Transmembrane protein (TGGT1_290700) in Toxoplasma gondii

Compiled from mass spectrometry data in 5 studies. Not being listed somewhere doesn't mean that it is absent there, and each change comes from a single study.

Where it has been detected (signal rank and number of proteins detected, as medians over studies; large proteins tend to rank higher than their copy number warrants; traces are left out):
• cultured cells  rank 580 of 2600 (1 study)
• tachyzoites  rank 1000 of 4400 (3 studies, 900 to 1300)

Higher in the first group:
• cultured human cells | Toxoplasma gondii infection vs uninfected | quantified only in infected (n=6)
• Toxoplasma gondii GT1 tachyzoites purified from infected human foreskin fibroblast cultures | iron depletion (deferoxamine) vs control | 1.7× (n=3)